**Whole-cell proteome of the human JHOC5 ovarian cancer cell line (rows 1–212 of 5089)**

JHOC5 is a human ovarian cancer cell line that this study grouped with clear cell carcinoma models. The cells were grown in DMEM/F12 with fetal bovine serum and non-essential amino acids. Whole-cell lysates were digested with trypsin and analysed by label-free data-independent acquisition mass spectrometry, as part of a nine-line ovarian cancer panel.

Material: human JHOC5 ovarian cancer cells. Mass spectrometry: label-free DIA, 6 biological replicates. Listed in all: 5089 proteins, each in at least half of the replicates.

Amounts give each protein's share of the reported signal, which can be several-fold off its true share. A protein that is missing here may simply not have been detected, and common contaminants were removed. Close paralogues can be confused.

{"rank": 1, "gene": "H2AX", "share (%)": 3}
{"rank": 2, "gene": "POTEF/ACTB/ACTG1/…", "share (%)": 3}
{"rank": 3, "gene": "ACTB/ACTG1", "share (%)": 2.7}
{"rank": 4, "gene": "EEF1A2", "share (%)": 1.4}
{"rank": 5, "gene": "H4C1", "share (%)": 1.3}
{"rank": 6, "gene": "GAPDH", "share (%)": 1.3}
{"rank": 7, "gene": "PKM", "share (%)": 1}
{"rank": 8, "gene": "HSP90AB1", "share (%)": 0.85}
{"rank": 9, "gene": "PFN1", "share (%)": 0.84}
{"rank": 10, "gene": "LDHA", "share (%)": 0.8}
{"rank": 11, "gene": "HSPA8", "share (%)": 0.79}
{"rank": 12, "gene": "LDHB", "share (%)": 0.74}
{"rank": 13, "gene": "H1-4/H1-3/H1-2", "share (%)": 0.64}
{"rank": 14, "gene": "PRDX1", "share (%)": 0.62}
{"rank": 15, "gene": "PPIA", "share (%)": 0.55}
{"rank": 16, "gene": "RPSA", "share (%)": 0.53}
{"rank": 17, "gene": "GSTP1", "share (%)": 0.45}
{"rank": 18, "gene": "EEF1A1", "share (%)": 0.42}
{"rank": 19, "gene": "ALDOA", "share (%)": 0.39}
{"rank": 20, "gene": "YWHAZ", "share (%)": 0.38}
{"rank": 21, "gene": "TUBA1C", "share (%)": 0.38}
{"rank": 22, "gene": "H2BC12/H2BC12L/H2BC5/…", "share (%)": 0.38}
{"rank": 23, "gene": "HNRNPA2B1", "share (%)": 0.38}
{"rank": 24, "gene": "RPS27A", "share (%)": 0.36}
{"rank": 25, "gene": "KRT18", "share (%)": 0.34}
{"rank": 26, "gene": "ENO1", "share (%)": 0.34}
{"rank": 27, "gene": "TUBB4A/TUBB/TUBB4B/…", "share (%)": 0.33}
{"rank": 28, "gene": "VAT1", "share (%)": 0.33}
{"rank": 29, "gene": "TUBB", "share (%)": 0.31}
{"rank": 30, "gene": "KRT8", "share (%)": 0.3}
{"rank": 31, "gene": "EPPK1", "share (%)": 0.3}
{"rank": 32, "gene": "RAN", "share (%)": 0.3}
{"rank": 33, "gene": "VIM", "share (%)": 0.28}
{"rank": 34, "gene": "ATP5F1B", "share (%)": 0.28}
{"rank": 35, "gene": "SLC25A3", "share (%)": 0.26}
{"rank": 36, "gene": "PRDX6", "share (%)": 0.26}
{"rank": 37, "gene": "HSPE1", "share (%)": 0.26}
{"rank": 38, "gene": "AHCY", "share (%)": 0.25}
{"rank": 39, "gene": "RPS25", "share (%)": 0.25}
{"rank": 40, "gene": "EEF1D", "share (%)": 0.25}
{"rank": 41, "gene": "FAU", "share (%)": 0.24}
{"rank": 42, "gene": "HSP90AA1", "share (%)": 0.23}
{"rank": 43, "gene": "TXN", "share (%)": 0.23}
{"rank": 44, "gene": "MIF", "share (%)": 0.23}
{"rank": 45, "gene": "MYH9", "share (%)": 0.23}
{"rank": 46, "gene": "NME1/NME2", "share (%)": 0.22}
{"rank": 47, "gene": "HNRNPA1", "share (%)": 0.22}
{"rank": 48, "gene": "TUBA4A/TUBA1C", "share (%)": 0.22}
{"rank": 49, "gene": "RACK1", "share (%)": 0.21}
{"rank": 50, "gene": "CFL1", "share (%)": 0.21}
{"rank": 51, "gene": "ANXA5", "share (%)": 0.21}
{"rank": 52, "gene": "RPL27A", "share (%)": 0.2}
{"rank": 53, "gene": "RPS18", "share (%)": 0.2}
{"rank": 54, "gene": "TPI1", "share (%)": 0.2}
{"rank": 55, "gene": "RPS19", "share (%)": 0.2}
{"rank": 56, "gene": "VPS35", "share (%)": 0.2}
{"rank": 57, "gene": "EEF2", "share (%)": 0.2}
{"rank": 58, "gene": "RPL26/RPL26L1", "share (%)": 0.19}
{"rank": 59, "gene": "EEF1G", "share (%)": 0.19}
{"rank": 60, "gene": "CLIC1", "share (%)": 0.19}
{"rank": 61, "gene": "AKR1B1", "share (%)": 0.19}
{"rank": 62, "gene": "RPS16", "share (%)": 0.19}
{"rank": 63, "gene": "ATP5F1A", "share (%)": 0.18}
{"rank": 64, "gene": "HSPA9", "share (%)": 0.18}
{"rank": 65, "gene": "PA2G4", "share (%)": 0.18}
{"rank": 66, "gene": "RPS14", "share (%)": 0.17}
{"rank": 67, "gene": "NPM1", "share (%)": 0.17}
{"rank": 68, "gene": "HNRNPC", "share (%)": 0.17}
{"rank": 69, "gene": "TGM2", "share (%)": 0.17}
{"rank": 70, "gene": "LRRC59", "share (%)": 0.16}
{"rank": 71, "gene": "SLC3A2", "share (%)": 0.16}
{"rank": 72, "gene": "RPS6", "share (%)": 0.16}
{"rank": 73, "gene": "RPS9", "share (%)": 0.16}
{"rank": 74, "gene": "S100A10", "share (%)": 0.16}
{"rank": 75, "gene": "MYL6", "share (%)": 0.16}
{"rank": 76, "gene": "SRSF3", "share (%)": 0.15}
{"rank": 77, "gene": "FLNA", "share (%)": 0.15}
{"rank": 78, "gene": "RPS15A", "share (%)": 0.15}
{"rank": 79, "gene": "MYL12B", "share (%)": 0.15}
{"rank": 80, "gene": "HSP90B1", "share (%)": 0.14}
{"rank": 81, "gene": "EEF1B2", "share (%)": 0.14}
{"rank": 82, "gene": "FN1", "share (%)": 0.14}
{"rank": 83, "gene": "ANXA2", "share (%)": 0.14}
{"rank": 84, "gene": "FKBP1A", "share (%)": 0.14}
{"rank": 85, "gene": "HSPD1", "share (%)": 0.14}
{"rank": 86, "gene": "PABPC1", "share (%)": 0.14}
{"rank": 87, "gene": "RPL6", "share (%)": 0.14}
{"rank": 88, "gene": "RPL13A", "share (%)": 0.14}
{"rank": 89, "gene": "RPL13", "share (%)": 0.13}
{"rank": 90, "gene": "AHNAK", "share (%)": 0.13}
{"rank": 91, "gene": "RPS3", "share (%)": 0.13}
{"rank": 92, "gene": "EIF4A1", "share (%)": 0.13}
{"rank": 93, "gene": "ALDH1A3", "share (%)": 0.13}
{"rank": 94, "gene": "RPL4", "share (%)": 0.13}
{"rank": 95, "gene": "MVP", "share (%)": 0.13}
{"rank": 96, "gene": "NCL", "share (%)": 0.13}
{"rank": 97, "gene": "RPS4X", "share (%)": 0.13}
{"rank": 98, "gene": "RTN4", "share (%)": 0.13}
{"rank": 99, "gene": "TAGLN2", "share (%)": 0.12}
{"rank": 100, "gene": "RPL30", "share (%)": 0.12}
{"rank": 101, "gene": "CAPN2", "share (%)": 0.12}
{"rank": 102, "gene": "CALR", "share (%)": 0.12}
{"rank": 103, "gene": "ACSL3", "share (%)": 0.12}
{"rank": 104, "gene": "TKT", "share (%)": 0.12}
{"rank": 105, "gene": "RPL7A", "share (%)": 0.12}
{"rank": 106, "gene": "FABP5", "share (%)": 0.12}
{"rank": 107, "gene": "DARS1", "share (%)": 0.12}
{"rank": 108, "gene": "HSPA5", "share (%)": 0.12}
{"rank": 109, "gene": "STIP1", "share (%)": 0.12}
{"rank": 110, "gene": "RPL7", "share (%)": 0.12}
{"rank": 111, "gene": "CSTB", "share (%)": 0.12}
{"rank": 112, "gene": "NME2", "share (%)": 0.12}
{"rank": 113, "gene": "PTGES3", "share (%)": 0.12}
{"rank": 114, "gene": "PGK1", "share (%)": 0.11}
{"rank": 115, "gene": "ST13P5", "share (%)": 0.11}
{"rank": 116, "gene": "CCT8", "share (%)": 0.11}
{"rank": 117, "gene": "GSR", "share (%)": 0.11}
{"rank": 118, "gene": "RPS7", "share (%)": 0.11}
{"rank": 119, "gene": "RPL23", "share (%)": 0.11}
{"rank": 120, "gene": "UBE2V1", "share (%)": 0.11}
{"rank": 121, "gene": "SFN", "share (%)": 0.11}
{"rank": 122, "gene": "ANXA4", "share (%)": 0.11}
{"rank": 123, "gene": "RPS21", "share (%)": 0.11}
{"rank": 124, "gene": "CACYBP", "share (%)": 0.11}
{"rank": 125, "gene": "PHB1", "share (%)": 0.11}
{"rank": 126, "gene": "STMN1", "share (%)": 0.11}
{"rank": 127, "gene": "RPS12", "share (%)": 0.11}
{"rank": 128, "gene": "MT-CO2", "share (%)": 0.11}
{"rank": 129, "gene": "GSTO1", "share (%)": 0.11}
{"rank": 130, "gene": "CLTC", "share (%)": 0.11}
{"rank": 131, "gene": "LASP1", "share (%)": 0.1}
{"rank": 132, "gene": "PRDX5", "share (%)": 0.1}
{"rank": 133, "gene": "S100A11", "share (%)": 0.1}
{"rank": 134, "gene": "RPL15", "share (%)": 0.1}
{"rank": 135, "gene": "RPS2", "share (%)": 0.1}
{"rank": 136, "gene": "P4HB", "share (%)": 0.1}
{"rank": 137, "gene": "MDH2", "share (%)": 0.1}
{"rank": 138, "gene": "H2BC26", "share (%)": 0.1}
{"rank": 139, "gene": "RPL17", "share (%)": 0.1}
{"rank": 140, "gene": "HNRNPD", "share (%)": 0.099}
{"rank": 141, "gene": "EIF2S3", "share (%)": 0.099}
{"rank": 142, "gene": "HSPA1A/HSPA1B", "share (%)": 0.099}
{"rank": 143, "gene": "HNRNPK", "share (%)": 0.099}
{"rank": 144, "gene": "DDX39A/DDX39B", "share (%)": 0.098}
{"rank": 145, "gene": "DDOST", "share (%)": 0.097}
{"rank": 146, "gene": "FASN", "share (%)": 0.097}
{"rank": 147, "gene": "HNRNPU", "share (%)": 0.096}
{"rank": 148, "gene": "SLC25A5", "share (%)": 0.096}
{"rank": 149, "gene": "ATP1A1", "share (%)": 0.096}
{"rank": 150, "gene": "CANX", "share (%)": 0.095}
{"rank": 151, "gene": "SUB1", "share (%)": 0.094}
{"rank": 152, "gene": "VCP", "share (%)": 0.094}
{"rank": 153, "gene": "HSPA1L", "share (%)": 0.094}
{"rank": 154, "gene": "RPL18", "share (%)": 0.093}
{"rank": 155, "gene": "RPL3", "share (%)": 0.093}
{"rank": 156, "gene": "RPS3A", "share (%)": 0.093}
{"rank": 157, "gene": "COX4I1", "share (%)": 0.093}
{"rank": 158, "gene": "GPI", "share (%)": 0.093}
{"rank": 159, "gene": "CMPK1", "share (%)": 0.092}
{"rank": 160, "gene": "RPLP0", "share (%)": 0.091}
{"rank": 161, "gene": "TMSB4X", "share (%)": 0.091}
{"rank": 162, "gene": "CCT3", "share (%)": 0.091}
{"rank": 163, "gene": "FBL", "share (%)": 0.09}
{"rank": 164, "gene": "RPS13", "share (%)": 0.09}
{"rank": 165, "gene": "RPL23A", "share (%)": 0.089}
{"rank": 166, "gene": "PSME1", "share (%)": 0.088}
{"rank": 167, "gene": "CAP1", "share (%)": 0.088}
{"rank": 168, "gene": "ANXA1", "share (%)": 0.088}
{"rank": 169, "gene": "DDB2", "share (%)": 0.087}
{"rank": 170, "gene": "HMGA1", "share (%)": 0.087}
{"rank": 171, "gene": "LMNA", "share (%)": 0.086}
{"rank": 172, "gene": "PDIA3", "share (%)": 0.086}
{"rank": 173, "gene": "RPL8", "share (%)": 0.086}
{"rank": 174, "gene": "LGALS1", "share (%)": 0.085}
{"rank": 175, "gene": "VDAC1", "share (%)": 0.085}
{"rank": 176, "gene": "MACROH2A1", "share (%)": 0.084}
{"rank": 177, "gene": "PSPH", "share (%)": 0.084}
{"rank": 178, "gene": "WDR1", "share (%)": 0.082}
{"rank": 179, "gene": "PFDN2", "share (%)": 0.082}
{"rank": 180, "gene": "SFPQ", "share (%)": 0.081}
{"rank": 181, "gene": "RBBP4/RBBP7", "share (%)": 0.081}
{"rank": 182, "gene": "RPS8", "share (%)": 0.081}
{"rank": 183, "gene": "RAP1B/RAP1A", "share (%)": 0.081}
{"rank": 184, "gene": "UBE2N", "share (%)": 0.081}
{"rank": 185, "gene": "H2AC20/H2AC18", "share (%)": 0.08}
{"rank": 186, "gene": "PCNA", "share (%)": 0.08}
{"rank": 187, "gene": "RPS28", "share (%)": 0.08}
{"rank": 188, "gene": "CCT6A", "share (%)": 0.079}
{"rank": 189, "gene": "AKR1B10", "share (%)": 0.079}
{"rank": 190, "gene": "CLPP", "share (%)": 0.078}
{"rank": 191, "gene": "HNRNPM", "share (%)": 0.078}
{"rank": 192, "gene": "PPP2CB/PPP2CA", "share (%)": 0.077}
{"rank": 193, "gene": "ACLY", "share (%)": 0.077}
{"rank": 194, "gene": "ACTN1", "share (%)": 0.077}
{"rank": 195, "gene": "RAB7A", "share (%)": 0.077}
{"rank": 196, "gene": "TALDO1", "share (%)": 0.076}
{"rank": 197, "gene": "TIMM23", "share (%)": 0.076}
{"rank": 198, "gene": "SNRPD3", "share (%)": 0.076}
{"rank": 199, "gene": "RPL19", "share (%)": 0.075}
{"rank": 200, "gene": "FSCN1", "share (%)": 0.075}
{"rank": 201, "gene": "RPL5", "share (%)": 0.075}
{"rank": 202, "gene": "UCHL1", "share (%)": 0.074}
{"rank": 203, "gene": "HNRNPH1", "share (%)": 0.074}
{"rank": 204, "gene": "RPL27", "share (%)": 0.074}
{"rank": 205, "gene": "PHB2", "share (%)": 0.073}
{"rank": 206, "gene": "MAP4", "share (%)": 0.073}
{"rank": 207, "gene": "MYADM", "share (%)": 0.073}
{"rank": 208, "gene": "ARPC4", "share (%)": 0.072}
{"rank": 209, "gene": "PTMA", "share (%)": 0.072}
{"rank": 210, "gene": "TPD52L2", "share (%)": 0.072}
{"rank": 211, "gene": "NAP1L1", "share (%)": 0.072}
{"rank": 212, "gene": "RPS17", "share (%)": 0.072}

The simple-epithelial keratins KRT8 and KRT18 and epiplakin rank near the top, consistent with an epithelial carcinoma line. Glycolytic enzymes, peroxiredoxin-1, glutathione S-transferase P and the VAT-1 homolog are also prominent.